**Streptomyces albus strain carrying one copy of the CYP119 gene compared with a control strain**

CYP119 is a thermostable cytochrome P450 from the archaeon Sulfolobus acidocaldarius. With its heme replaced by an iridium porphyrin, a mutant form serves as an artificial metalloenzyme that transfers carbenes to alkenes, a reaction not found in nature. An engineered Streptomyces albus strain carrying one copy of a five-mutation CYP119 variant was compared with a control strain lacking the gene. Both were grown for one day in TSB medium at 30 °C.

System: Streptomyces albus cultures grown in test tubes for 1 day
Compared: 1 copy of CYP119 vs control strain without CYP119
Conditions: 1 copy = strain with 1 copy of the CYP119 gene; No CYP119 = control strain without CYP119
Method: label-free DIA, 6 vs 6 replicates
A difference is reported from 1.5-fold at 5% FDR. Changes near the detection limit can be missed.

Of 1379 proteins compared, 92 were higher and 78 lower in “1 copy” than in “No CYP119”.

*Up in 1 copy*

| symbol | protein id | protein | fold | replicates agreeing | q |
| --- | --- | --- | --- | --- | --- |
| JBx_275509 | JBx_275509 | CYP119_fivemutants | 150-fold | 6/6 | 8e-06 |
| SSHG_05442 | D6AYR1 | Inositol monophosphatase | 30-fold | 6/6 | 0.002 |
| SSHG_01498 | D6B025 | Pentachlorophenol monooxygenase | 16-fold | 5/5 | 0.04 |
| SSHG_05181 | D6AWH6 | Uncharacterized protein | 15-fold | 4/4 | 0.04 |
| SSHG_01496 | D6B023 | Uncharacterized protein | 11-fold | 6/6 | 0.04 |
| SSHG_05532 | D6AZR3 | Secreted solute binding protein | 11-fold | 6/6 | 0.002 |
| uvrB | D6AVT3 | UvrABC system protein B | 7.2-fold | 6/6 | 0.003 |
| ligA | D6B7Z2 | DNA ligase | 6.2-fold | 6/6 | 8e-06 |
| SSHG_00656 | D6B9C4 | Lipoprotein | 6-fold | 4/4 | 0.04 |
| fabH | D6AZQ9 | 3-oxoacyl-[acyl-carrier-protein] synthase 3 | 6-fold | 2/2 | 0.02 |
| SSHG_01928 | D6B349 | Aldehyde dehydrogenase | 5.6-fold | 6/6 | 0.01 |
| SSHG_03635 | D6B0K0 | Sensor histidine-kinase | 5-fold | 6/6 | 0.009 |
| SSHG_03806 | D6B1S4 | Molybdopterin biosynthesis protein | 4.9-fold | 6/6 | 0.005 |
| SSHG_02164 | D6B547 | Glyceraldehyde-3-phosphate dehydrogenase | 4.8-fold | 6/6 | 0.0002 |
| SSHG_02498 | D6B7K2 | Amino acid ABC transporter amino acid-binding protein | 4.7-fold | 6/6 | 0.002 |
| SSHG_03820 | D6B1T8 | Exodeoxyribonuclease | 4.3-fold | 6/6 | 0.009 |
| recA | D6BA57 | Protein RecA | 4.3-fold | 6/6 | 0.0002 |
| SSHG_02482 | D6B7I6 | ABC transporter ATP-binding protein | 4-fold | 6/6 | 0.03 |
| SSHG_01071 | D6AVW7 | Branched-chain amino acid ABC transporter ATP-binding protein | 3.8-fold | 6/6 | 0.02 |
| SSHG_01500 | D6B027 | Aminotransferase | 3.7-fold | 4/4 | 0.01 |
| SSHG_00791 | D6BAG2 | Uncharacterized protein | 3.7-fold | 6/6 | 0.003 |
| SSHG_01529 | D6B056 | Cytidine deaminase | 3.7-fold | 6/6 | 0.04 |
| SSHG_01121 | D6AWR7 | Uncharacterized protein | 3.5-fold | 5/5 | 0.04 |
| SSHG_01457 | D6AZ72 | Deoxyguanosinetriphosphate triphosphohydrolase-like protein | 3.5-fold | 6/6 | 0.01 |
| SSHG_04879 | D6BB09 | ATP-dependent DNA helicase | 3.4-fold | 6/6 | 0.04 |
| SSHG_01240 | D6AXU9 | Pyruvate dehydrogenase E1 component | 3.3-fold | 6/6 | 0.003 |
| SSHG_03108 | D6AW43 | MerR-family transcriptional regulator | 3.2-fold | 6/6 | 0.002 |
| SSHG_00963 | D6BBP1 | Enoyl-CoA hydratase/isomerase | 3.1-fold | 6/6 | 0.003 |
| SSHG_02340 | D6B6D5 | WXG100 family type VII secretion target | 3.1-fold | 6/6 | 0.01 |
| SSHG_03403 | D6AYF8 | Rhodanese-like domain-containing protein | 3-fold | 4/4 | 0.02 |
| SSHG_05536 | D6AZR7 | Secreted protein | 3-fold | 4/4 | 0.04 |
| SSHG_04236 | D6B5G0 | Peptidase | 2.9-fold | 6/6 | 0.04 |
| SSHG_02455 | D6B7F9 | Uncharacterized protein | 2.7-fold | 6/6 | 0.003 |
| SSHG_04587 | D6B7Y8 | Uncharacterized protein | 2.7-fold | 6/6 | 0.005 |
| SSHG_01277 | D6AXY6 | Arsenate reductase | 2.7-fold | 6/6 | 0.009 |
| SSHG_02577 | D6B8J2 | Esterase | 2.7-fold | 6/6 | 0.01 |
| SSHG_03322 | D6AY77 | Lipoprotein | 2.6-fold | 6/6 | 0.04 |
| radA | D6B7E5 | DNA repair protein RadA | 2.6-fold | 6/6 | 0.007 |
| SSHG_00697 | D6B9G5 | Uncharacterized protein | 2.5-fold | 6/6 | 0.04 |
| SSHG_04005 | D6B3G1 | Nucleotide phosphorylase | 2.4-fold | 6/6 | 0.04 |
| SSHG_03131 | D6AW66 | TetR-family transcriptional regulator | 2.4-fold | 6/6 | 0.02 |
| SSHG_05420 | D6AYN9 | Exonuclease | 2.1-fold | 6/6 | 0.01 |
| SSHG_01385 | D6AZ00 | Antibiotic biosynthesis monooxygenase | 2-fold | 6/6 | 0.007 |
| SSHG_02916 | D6BAY4 | Regulatory protein | 2-fold | 6/6 | 0.03 |
| SSHG_04261 | D6B5I5 | Secreted protein | 2-fold | 6/6 | 0.03 |
| SSHG_00964 | D6BBP2 | Transcriptional regulator | 2-fold | 6/6 | 0.03 |
| SSHG_00065 | D6B3X4 | Phenylacetate-CoA oxygenase | 1.9-fold | 4/4 | 0.05 |
| SSHG_04657 | D6B8X2 | Histidine kinase | 1.9-fold | 6/6 | 0.004 |
| uvrA | D6AVS6 | UvrABC system protein A | 1.9-fold | 6/6 | 0.04 |
| gpsA | D6B8Y6 | Glycerol-3-phosphate dehydrogenase | 1.9-fold | 6/6 | 0.01 |
| SSHG_03196 | D6AX39 |  | 1.9-fold | 6/6 | 0.01 |
| SSHG_04086 | D6B3P2 | DNA-binding protein Hu | 1.8-fold | 6/6 | 0.02 |
| SSHG_03630 | D6B0J5 | Cytochrome P450-family protein | 1.8-fold | 6/6 | 0.006 |
| SSHG_00584 | D6B8E2 | Uncharacterized protein | 1.8-fold | 6/6 | 0.02 |
| SSHG_04069 | D6B3M5 | Cell division ATP-binding protein | 1.8-fold | 6/6 | 0.03 |
| rpmA | D6B0B7 | 50S ribosomal protein L27 | 1.8-fold | 6/6 | 0.04 |
| SSHG_00907 | D6BBI5 | DNA repair protein RecN | 1.8-fold | 6/6 | 0.03 |
| SSHG_03398 | D6AYF3 | GntR-family regulatory protein | 1.8-fold | 6/6 | 0.03 |
| rpsR | D6BBU2 | 30S ribosomal protein S18 | 1.8-fold | 6/6 | 0.04 |
| SSHG_04513 | D6B7R4 | Thioredoxin | 1.7-fold | 6/6 | 0.02 |
| trpC | D6AVZ5 | Indole-3-glycerol phosphate synthase | 1.7-fold | 6/6 | 0.01 |
| SSHG_03680 | D6B0P5 | Monooxygenase | 1.7-fold | 6/6 | 0.02 |
| SSHG_04575 | D6B7X6 | Extracellular solute-binding protein | 1.7-fold | 6/6 | 0.01 |
| SSHG_00956 | D6BBN4 | Oxidoreductase | 1.7-fold | 6/6 | 0.005 |
| SSHG_00985 | D6AVN1 | Ectoine hydroxylase | 1.7-fold | 6/6 | 0.005 |
| SSHG_03633 | D6B0J8 | Uncharacterized protein | 1.7-fold | 6/6 | 0.02 |
| SSHG_01067 | D6AVW3 | Branched chain amino acid binding protein | 1.7-fold | 6/6 | 0.02 |
| SSHG_03529 | D6AZI8 | Cold shock protein | 1.7-fold | 6/6 | 0.03 |
| SSHG_01548 | D6B075 | Hit-family protein | 1.7-fold | 6/6 | 0.02 |
| frr | D6B937 | Ribosome-recycling factor | 1.6-fold | 6/6 | 0.02 |
| SSHG_01136 | D6AWT2 | Cell wall synthesis protein Wag31 | 1.6-fold | 6/6 | 0.02 |
| SSHG_04290 | D6B5L4 | ATP-binding protein | 1.6-fold | 6/6 | 0.02 |
| SSHG_04174 | D6B4J2 | Uncharacterized protein | 1.6-fold | 6/6 | 0.03 |
| SSHG_01955 | D6B376 | Thymidine phosphorylase | 1.6-fold | 6/6 | 0.03 |
| SSHG_05201 | D6AWJ6 | Glutathione peroxidase | 1.6-fold | 6/6 | 0.005 |
| SSHG_01438 | D6AZ53 | Oxidoreductase | 1.6-fold | 5/5 | 0.05 |
| SSHG_01767 | D6B2A8 | Beta-glucosidase | 1.6-fold | 6/6 | 0.02 |
| SSHG_04937 | D6BB67 | RNA methyltransferase | 1.6-fold | 6/6 | 0.04 |
| SSHG_00750 | D6BAC1 | Helicase | 1.6-fold | 6/6 | 0.02 |
| ung | D6B796 | Uracil-DNA glycosylase | 1.6-fold | 6/6 | 0.01 |
| SSHG_04382 | D6B6M2 | Methyltransferase | 1.6-fold | 6/6 | 0.03 |
| SSHG_01356 | D6AY65 | Uncharacterized protein | 1.6-fold | 6/6 | 0.04 |
| SSHG_04050 | D6B3K6 | UDP-glucose 4-epimerase | 1.6-fold | 6/6 | 0.03 |
| SSHG_02944 | D6BBR7 |  | 1.6-fold | 6/6 | 0.03 |
| SSHG_05662 | D6B0V2 | Conventional protein tyrosine phosphatase | 1.5-fold | 6/6 | 0.02 |

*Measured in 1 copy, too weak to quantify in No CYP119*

| gene name | protein id | name | replicates detected |
| --- | --- | --- | --- |
| SSHG_02072 | D6B452 | Uncharacterized protein | 6/6 |
| SSHG_02988 | D6BBW1 | Bifunctional deaminase-reductase domain-containing protein | 6/6 |
| SSHG_02071 | D6B451 | Uncharacterized protein | 6/6 |
| SSHG_02074 | D6B454 | Uncharacterized protein | 6/6 |
| SSHG_05014 | D6BC51 | Uncharacterized protein | 6/6 |
| SSHG_00982 | D6AVM8 | L-2,4-diaminobutyric acid acetyltransferase | 6/6 |
| SSHG_00967 | D6BBP5 | Uncharacterized protein | 5/6 |

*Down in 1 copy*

| gene | accession | protein name | fold | replicates agreeing | q |
| --- | --- | --- | --- | --- | --- |
| SSHG_00748 | D6BAB9 |  | 24-fold | 4/4 | 0.03 |
| SSHG_03937 | D6B2W1 | ABC transporter integral membrane protein | 21-fold | 4/4 | 3e-05 |
| SSHG_01919 | D6B340 | DeoR-family transcriptional regulator | 16-fold | 3/3 | 0.01 |
| SSHG_02870 | D6BAT8 | Hydrolase | 12-fold | 2/2 | 0.003 |
| lexA | D6BA87 | LexA repressor | 9.8-fold | 6/6 | 0.003 |
| SSHG_05208 | D6AWK3 | Sulfate adenylyltransferase subunit 1 | 8.2-fold | 3/3 | 0.009 |
| SSHG_02030 | D6B410 | Predicted protein | 6.1-fold | 2/2 | 0.04 |
| SSHG_05626 | D6B007 | Fatty acid oxidative multifunctional enzyme | 5.7-fold | 5/5 | 0.03 |
| SSHG_00339 | D6B6Y3 | Beta-glucosidase | 5.5-fold | 5/5 | 0.05 |
| SSHG_03019 | D6BBZ2 | ABC transporter ATP-binding protein | 5.3-fold | 6/6 | 0.005 |
| SSHG_00663 | D6B9D1 | Acetyltransferase | 4.6-fold | 5/5 | 0.04 |
| pckG | D6B2L2 | Phosphoenolpyruvate carboxykinase | 4-fold | 6/6 | 0.003 |
| SSHG_05234 | D6AWM9 | Transmembrane transporter | 3.9-fold | 6/6 | 0.008 |
| SSHG_02720 | D6B9N5 | Cytochrome P450 | 3.7-fold | 4/4 | 0.01 |
| SSHG_03568 | D6AZM7 | DNA-binding protein | 3.4-fold | 5/5 | 0.03 |
| SSHG_02404 | D6B6J9 | Uncharacterized protein | 3.3-fold | 6/6 | 0.003 |
| SSHG_04610 | D6B811 | Acetolactate synthase I small subunit | 3-fold | 5/5 | 0.01 |
| SSHG_03453 | D6AZB2 | ABC transport system ATP-binding protein | 2.9-fold | 6/6 | 0.01 |
| SSHG_03010 | D6BBY3 | Cytochrome oxidase subunit I | 2.8-fold | 6/6 | 0.005 |
| SSHG_04128 | D6B4E6 | 4-hydroxyphenylpyruvate dioxygenase | 2.7-fold | 6/6 | 0.004 |
| SSHG_05281 | D6AXI9 | Acyl-CoA synthetase | 2.7-fold | 6/6 | 0.005 |
| SSHG_04226 | D6B4P4 | BldKC, ABC transport system integral membrane protein | 2.6-fold | 4/4 | 0.02 |
| SSHG_04732 | D6B947 | Aminotransferase class III | 2.6-fold | 6/6 | 0.003 |
| SSHG_03579 | D6AZN8 | ATP/GTP-binding protein | 2.6-fold | 6/6 | 0.03 |
| SSHG_03012 | D6BBY5 | ABC transporter ATP-binding protein | 2.5-fold | 6/6 | 0.008 |
| SSHG_02813 | D6BAN1 | Purine phosphoribosyltransferase | 2.5-fold | 6/6 | 0.02 |
| pdxT | D6B992 | Pyridoxal 5'-phosphate synthase subunit PdxT | 2.4-fold | 6/6 | 0.005 |
| SSHG_05213 | D6AWK8 | Ferredoxin-nitrite reductase | 2.4-fold | 6/6 | 0.01 |
| SSHG_04151 | D6B4G9 | Secreted protein | 2.3-fold | 6/6 | 0.01 |
| SSHG_00353 | D6B6Z7 | Ligase | 2.3-fold | 6/6 | 0.05 |
| SSHG_01269 | D6AXX8 | Precorrin-8X methylmutase | 2.2-fold | 4/4 | 0.009 |
| SSHG_05825 | D6B227 | Uncharacterized protein | 2.2-fold | 6/6 | 0.04 |
| SSHG_04362 | D6B6K2 | Anti-sigma factor | 2.2-fold | 6/6 | 0.02 |
| SSHG_03578 | D6AZN7 | Uncharacterized protein | 2.1-fold | 6/6 | 0.03 |
| SSHG_00090 | D6B4Q9 | Polyketide synthase | 2.1-fold | 6/6 | 0.02 |
| tilS | D6B7L3 | tRNA(Ile)-lysidine synthase | 2.1-fold | 6/6 | 0.04 |
| SSHG_05280 | D6AXI8 | Acetyl-coenzyme A synthetase | 2-fold | 6/6 | 0.02 |
| SSHG_05826 | D6B228 | Oxidoreductase | 1.9-fold | 6/6 | 0.05 |
| ahcY | D6B3H9 | Adenosylhomocysteinase | 1.9-fold | 6/6 | 0.003 |
| SSHG_03577 | D6AZN6 | Uncharacterized protein | 1.9-fold | 6/6 | 0.02 |
| SSHG_04542 | D6B7U3 | Uncharacterized protein | 1.8-fold | 5/5 | 0.03 |
| SSHG_02888 | D6BAV6 | Branched-chain alpha-keto acid dehydrogenase subunit E2 | 1.8-fold | 6/6 | 0.04 |
| SSHG_00896 | D6BBH4 | Alanine dehydrogenase | 1.8-fold | 6/6 | 0.003 |
| SSHG_03980 | D6B3D6 | UDP-glucose 6-dehydrogenase | 1.8-fold | 6/6 | 0.009 |
| SSHG_04807 | D6BA28 | Histidine kinase | 1.8-fold | 6/6 | 0.04 |
| SSHG_02381 | D6B6H6 | Dehydrogenase | 1.8-fold | 6/6 | 0.04 |
| SSHG_01533 | D6B060 | Phosphate starvation-induced protein | 1.8-fold | 6/6 | 0.05 |
| metG | D6BAQ0 | Methionine--tRNA ligase | 1.8-fold | 6/6 | 0.01 |
| SSHG_02448 | D6B7F2 | Two-component system response regulator | 1.7-fold | 6/6 | 0.03 |
| SSHG_02376 | D6B6H1 | Unk1 protein | 1.7-fold | 6/6 | 0.01 |
| SSHG_04749 | D6B9X0 | 4-aminobutyrate aminotransferase | 1.7-fold | 6/6 | 0.003 |
| SSHG_02609 | D6B8M4 | Sulfurtransferase | 1.7-fold | 6/6 | 0.005 |
| pdxS | D6B993 | Pyridoxal 5'-phosphate synthase subunit PdxS | 1.7-fold | 6/6 | 0.01 |
| SSHG_01198 | D6AWZ4 | Transcriptional regulator | 1.6-fold | 6/6 | 0.04 |
| mqnE | D6B6F4 | Aminodeoxyfutalosine synthase | 1.6-fold | 6/6 | 0.03 |
| lepA | D6B086 | Elongation factor 4 | 1.6-fold | 6/6 | 0.04 |
| SSHG_01799 | D6B2E0 | Fructose-1,6-bisphosphatase | 1.6-fold | 6/6 | 0.008 |
| SSHG_00398 | D6B742 | Adenylosuccinate lyase | 1.6-fold | 6/6 | 0.02 |
| purL | D6AW36 | Phosphoribosylformylglycinamidine synthase subunit PurL | 1.6-fold | 6/6 | 0.01 |
| kynU | D6B9Q1 | Kynureninase | 1.6-fold | 6/6 | 0.03 |
| SSHG_04264 | D6B5I8 | Enoyl-CoA hydratase/isomerase | 1.6-fold | 6/6 | 0.01 |
| SSHG_03740 | D6B1K8 | GntR-family transcriptional regulator | 1.6-fold | 6/6 | 0.02 |
| SSHG_01486 | D6AZA1 | Pyruvate, phosphate dikinase | 1.5-fold | 6/6 | 0.005 |
| SSHG_04145 | D6B4G3 | Cysteine synthase | 1.5-fold | 6/6 | 0.03 |
| SSHG_01018 | D6AVR4 | 6-phosphogluconolactonase | 1.5-fold | 6/6 | 0.04 |
| SSHG_02963 | D6BBT6 | Uncharacterized protein | 1.5-fold | 6/6 | 0.02 |
| hemH | D6BB47 | Ferrochelatase | 1.5-fold | 6/6 | 0.02 |

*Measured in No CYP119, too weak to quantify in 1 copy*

| gene | accession | description | replicates detected |
| --- | --- | --- | --- |
| SSHG_04370 | D6B6L0 | Nucleotide-binding protein | 6/6 |
| SSHG_01249 | D6AXV8 | Regulatory protein | 5/6 |
| SSHG_00747 | D6BAB8 |  | 6/6 |
| SSHG_02403 | D6B6J8 | ECF sigma factor | 5/6 |
| SSHG_02805 | D6BAM3 | Integral membrane protein | 5/6 |
| SSHG_04733 | D6B948 | AsnC-family transcriptional regulator | 6/6 |
| argC | D6B9F2 | N-acetyl-gamma-glutamyl-phosphate reductase | 5/6 |
| SSHG_05209 | D6AWK4 | Sulfate adenylyltransferase | 6/6 |
| SSHG_00883 | D6BBG1 | Uncharacterized protein | 6/6 |
| SSHG_02449 | D6B7F3 | Histidine kinase | 6/6 |
| SSHG_02276 | D6B671 | Uncharacterized protein | 6/6 |

The CYP119 variant is by far the most increased protein. The DNA-repair proteins RecA, UvrA, UvrB and DNA ligase rise while the LexA repressor falls. This pattern resembles an SOS-type DNA damage response. The strains were built separately, so some differences may come from the construct or the strain rather than from CYP119 activity itself.